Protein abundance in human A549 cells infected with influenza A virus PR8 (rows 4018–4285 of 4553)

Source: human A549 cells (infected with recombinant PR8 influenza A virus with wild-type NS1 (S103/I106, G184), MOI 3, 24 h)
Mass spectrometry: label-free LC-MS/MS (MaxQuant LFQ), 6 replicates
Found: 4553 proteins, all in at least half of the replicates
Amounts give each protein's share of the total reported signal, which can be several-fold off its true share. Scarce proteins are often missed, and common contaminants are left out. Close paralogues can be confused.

4018. KIF14 | 7.1 ppm
4019. COA7 | 7.1 ppm
4020. ARMC8 | 7.1 ppm
4021. PROSER2 | 7.1 ppm
4022. IRAK1 | 7.1 ppm
4023. TTC19 | 7.1 ppm
4024. FCF1 | 7.1 ppm
4025. PIP4K2A | 7 ppm
4026. PITHD1 | 7 ppm
4027. NRF1 | 7 ppm
4028. LZTFL1 | 7 ppm
4029. SERF2 | 7 ppm
4030. ARHGEF28 | 7 ppm
4031. KCNAB2 | 7 ppm
4032. SYNJ2 | 7 ppm
4033. HAUS4 | 6.9 ppm
4034. MRPL42 | 6.9 ppm
4035. OCC1 | 6.9 ppm
4036. HMGA2 | 6.9 ppm
4037. DOHH | 6.9 ppm
4038. SMTN | 6.9 ppm
4039. CXorf38 | 6.9 ppm
4040. EMC10 | 6.9 ppm
4041. BAD | 6.8 ppm
4042. SCML2 | 6.8 ppm
4043. LLGL1 | 6.8 ppm
4044. FHL1 | 6.8 ppm
4045. ARPP19 | 6.8 ppm
4046. VPS37A | 6.8 ppm
4047. ATAD2 | 6.8 ppm
4048. PHC2 | 6.7 ppm
4049. ARAP1 | 6.7 ppm
4050. NOL3 | 6.7 ppm
4051. TASOR | 6.7 ppm
4052. MAP2K6 | 6.7 ppm
4053. PYCARD | 6.7 ppm
4054. GGA1 | 6.7 ppm
4055. H6PD | 6.7 ppm
4056. ZNF574 | 6.6 ppm
4057. RPS6KA4 | 6.6 ppm
4058. MAN2A1 | 6.6 ppm
4059. MPDZ | 6.6 ppm
4060. SIRPA/SIRPB1 | 6.6 ppm
4061. CMTR2 | 6.6 ppm
4062. TAB1 | 6.6 ppm
4063. NDUFA1 | 6.6 ppm
4064. USP4 | 6.6 ppm
4065. SPC25 | 6.6 ppm
4066. RUSF1 | 6.5 ppm
4067. GALNT10 | 6.5 ppm
4068. TFPI | 6.5 ppm
4069. MTIF3 | 6.5 ppm
4070. C1D | 6.5 ppm
4071. HSPB8 | 6.5 ppm
4072. PAK1 | 6.4 ppm
4073. POLR2F | 6.4 ppm
4074. TMED1 | 6.4 ppm
4075. MTMR6 | 6.4 ppm
4076. HAX1 | 6.4 ppm
4077. PHLDA1 | 6.4 ppm
4078. COMMD3 | 6.4 ppm
4079. TRAPPC12 | 6.4 ppm
4080. DCTN5 | 6.4 ppm
4081. SPC24 | 6.4 ppm
4082. GNPDA2 | 6.4 ppm
4083. CENPS | 6.4 ppm
4084. SOWAHC | 6.4 ppm
4085. AMOTL2 | 6.4 ppm
4086. SDAD1 | 6.4 ppm
4087. CHAC2 | 6.4 ppm
4088. MET | 6.3 ppm
4089. MAP4K3 | 6.3 ppm
4090. TRMT11 | 6.3 ppm
4091. UBAC1 | 6.3 ppm
4092. PNKD | 6.3 ppm
4093. NAA20 | 6.3 ppm
4094. IMPACT | 6.3 ppm
4095. SPG21 | 6.3 ppm
4096. TMEM165 | 6.3 ppm
4097. DLGAP5 | 6.2 ppm
4098. TRAPPC5 | 6.2 ppm
4099. MORC2 | 6.2 ppm
4100. BOD1 | 6.2 ppm
4101. GNG5 | 6.2 ppm
4102. FBXO30 | 6.2 ppm
4103. TNS4 | 6.2 ppm
4104. ZNF579 | 6.2 ppm
4105. RBMS1 | 6.2 ppm
4106. AXL | 6.2 ppm
4107. DAP | 6.2 ppm
4108. SGTB | 6.1 ppm
4109. BLOC1S2 | 6.1 ppm
4110. LRRC8A | 6.1 ppm
4111. NOA1 | 6.1 ppm
4112. JAG1 | 6.1 ppm
4113. ARL6 | 6.1 ppm
4114. PPP1R13L | 6.1 ppm
4115. GPATCH8 | 6 ppm
4116. QRICH1 | 6 ppm
4117. SHANK2 | 6 ppm
4118. GLG1 | 6 ppm
4119. MEF2D | 6 ppm
4120. VPS37C | 6 ppm
4121. MVD | 6 ppm
4122. C3orf38 | 5.9 ppm
4123. FNBP4 | 5.9 ppm
4124. ABCB10 | 5.9 ppm
4125. MTFMT | 5.9 ppm
4126. NCAPD3 | 5.9 ppm
4127. CAPN7 | 5.9 ppm
4128. TMX4 | 5.9 ppm
4129. CD63 | 5.9 ppm
4130. COX7C | 5.9 ppm
4131. POLR2L | 5.9 ppm
4132. KAT7 | 5.9 ppm
4133. AGA | 5.9 ppm
4134. POLR1D | 5.8 ppm
4135. SCD | 5.8 ppm
4136. FNDC3B | 5.8 ppm
4137. SRGN | 5.8 ppm
4138. CEPT1 | 5.8 ppm
4139. PKD2 | 5.8 ppm
4140. INPP4B | 5.8 ppm
4141. CDC20 | 5.7 ppm
4142. URB2 | 5.7 ppm
4143. TAF7 | 5.7 ppm
4144. CARNMT1 | 5.7 ppm
4145. PARP12 | 5.7 ppm
4146. DNAJC19 | 5.7 ppm
4147. TJP2 | 5.7 ppm
4148. LRRC57 | 5.6 ppm
4149. NKIRAS2 | 5.6 ppm
4150. SLC35B2 | 5.6 ppm
4151. ATP2C1 | 5.6 ppm
4152. FUCA2 | 5.6 ppm
4153. MPC2 | 5.6 ppm
4154. HAUS2 | 5.6 ppm
4155. TAF9 | 5.6 ppm
4156. TMEM30A | 5.6 ppm
4157. RSPO3 | 5.5 ppm
4158. TMEM65 | 5.5 ppm
4159. ATP7A | 5.5 ppm
4160. STRA6 | 5.5 ppm
4161. RNF5 | 5.5 ppm
4162. MCUB | 5.5 ppm
4163. ACOX3 | 5.5 ppm
4164. GNL3L | 5.5 ppm
4165. CMIP | 5.4 ppm
4166. SCAF8 | 5.4 ppm
4167. AAMDC | 5.4 ppm
4168. ISCA2 | 5.4 ppm
4169. SNF8 | 5.4 ppm
4170. CLK1 | 5.4 ppm
4171. FGD6 | 5.4 ppm
4172. SMIM20 | 5.4 ppm
4173. UCKL1 | 5.4 ppm
4174. CDCA5 | 5.4 ppm
4175. ARID1B | 5.4 ppm
4176. FMNL2 | 5.4 ppm
4177. NDUFAF5 | 5.4 ppm
4178. TIMM10B | 5.4 ppm
4179. HPS3 | 5.4 ppm
4180. BORCS5 | 5.4 ppm
4181. SIRT3 | 5.3 ppm
4182. IQSEC1 | 5.3 ppm
4183. PEG10 | 5.3 ppm
4184. ERICH5 | 5.3 ppm
4185. DUS3L | 5.3 ppm
4186. PRR12 | 5.3 ppm
4187. RAB23 | 5.3 ppm
4188. TAOK3 | 5.2 ppm
4189. HAUS8 | 5.2 ppm
4190. ACYP2 | 5.2 ppm
4191. ZMIZ1 | 5.2 ppm
4192. BRD1 | 5.2 ppm
4193. KYAT1 | 5.2 ppm
4194. SFSWAP | 5.2 ppm
4195. SLFN5 | 5.1 ppm
4196. NUSAP1 | 5.1 ppm
4197. ITPK1 | 5.1 ppm
4198. HAUS5 | 5.1 ppm
4199. LAMTOR4 | 5.1 ppm
4200. DMAC2 | 5.1 ppm
4201. USP34 | 5.1 ppm
4202. HMMR | 5.1 ppm
4203. POGLUT1 | 5.1 ppm
4204. GOSR2 | 5.1 ppm
4205. CYP2S1 | 5.1 ppm
4206. CERS6 | 5.1 ppm
4207. AKAP10 | 5.1 ppm
4208. DPF2 | 5.1 ppm
4209. YEATS4 | 5.1 ppm
4210. RANBP10 | 5.1 ppm
4211. KCMF1 | 5.1 ppm
4212. DCAF7 | 5 ppm
4213. BLOC1S3 | 5 ppm
4214. ZDHHC13 | 5 ppm
4215. ANKRD17 | 5 ppm
4216. POLR2I | 5 ppm
4217. TEFM | 5 ppm
4218. RNF214 | 5 ppm
4219. FAT1 | 5 ppm
4220. STRIP1 | 5 ppm
4221. MICOS10 | 5 ppm
4222. WIPF1 | 5 ppm
4223. RANBP9 | 5 ppm
4224. COMMD6 | 5 ppm
4225. CNNM4 | 5 ppm
4226. GPRC5C | 5 ppm
4227. USP22 | 4.9 ppm
4228. TP53 | 4.9 ppm
4229. CDH2 | 4.9 ppm
4230. EOGT | 4.9 ppm
4231. PEX5 | 4.9 ppm
4232. CDH17 | 4.9 ppm
4233. C2CD5 | 4.9 ppm
4234. CD46 | 4.9 ppm
4235. CFAP298 | 4.9 ppm
4236. ADAM17 | 4.9 ppm
4237. HIF1AN | 4.8 ppm
4238. ANAPC10 | 4.8 ppm
4239. ASL | 4.8 ppm
4240. SETD1A | 4.8 ppm
4241. LAMA5 | 4.8 ppm
4242. PFKFB2 | 4.8 ppm
4243. VPS13A | 4.8 ppm
4244. USF2 | 4.8 ppm
4245. PRKCD | 4.7 ppm
4246. AGRN | 4.7 ppm
4247. YIPF6 | 4.7 ppm
4248. POLR3D | 4.7 ppm
4249. NBEA | 4.7 ppm
4250. C19orf47 | 4.7 ppm
4251. GNAQ | 4.7 ppm
4252. ANKZF1 | 4.6 ppm
4253. LRRC8D | 4.6 ppm
4254. PPFIBP2 | 4.6 ppm
4255. P3H4 | 4.6 ppm
4256. NRBF2 | 4.6 ppm
4257. CHAF1A | 4.6 ppm
4258. PPP1R11 | 4.6 ppm
4259. ASAP2 | 4.6 ppm
4260. OFD1 | 4.6 ppm
4261. SAR1B | 4.5 ppm
4262. SEPHS2 | 4.5 ppm
4263. STK38L | 4.5 ppm
4264. CPNE2 | 4.5 ppm
4265. TTC5 | 4.5 ppm
4266. SLC39A10 | 4.5 ppm
4267. C8orf82 | 4.5 ppm
4268. COQ3 | 4.5 ppm
4269. TNFAIP8 | 4.5 ppm
4270. MAP3K7 | 4.5 ppm
4271. JUN | 4.5 ppm
4272. MTG1 | 4.5 ppm
4273. STX8 | 4.4 ppm
4274. PHACTR4 | 4.4 ppm
4275. FAM210A | 4.4 ppm
4276. PPIL2 | 4.4 ppm
4277. SHKBP1 | 4.4 ppm
4278. DYNC2H1 | 4.4 ppm
4279. ZNF24 | 4.4 ppm
4280. HRAS | 4.3 ppm
4281. ARL2BP | 4.3 ppm
4282. PHF10 | 4.3 ppm
4283. CPEB2/CPEB3 | 4.3 ppm
4284. PCYT2 | 4.3 ppm
4285. EEF1AKMT4/EEF1AKMT4-ECE2 | 4.3 ppm